Title: Drosophila melanogaster Dmel\CG43333 (RE16941p) [Q8IP52]

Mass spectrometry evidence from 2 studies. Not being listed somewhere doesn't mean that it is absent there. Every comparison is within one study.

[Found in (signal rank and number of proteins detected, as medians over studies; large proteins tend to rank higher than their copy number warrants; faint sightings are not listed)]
• head | no. 3000 of 5300 (1 study)

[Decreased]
• salm knockdown vs wild type [indirect flight muscles of adult Drosophila melanogaster]: 1.8× (n=2)

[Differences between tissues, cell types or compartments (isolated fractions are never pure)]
• jump muscle vs flight muscle [Drosophila melanogaster]: 1.5× lower (n=2)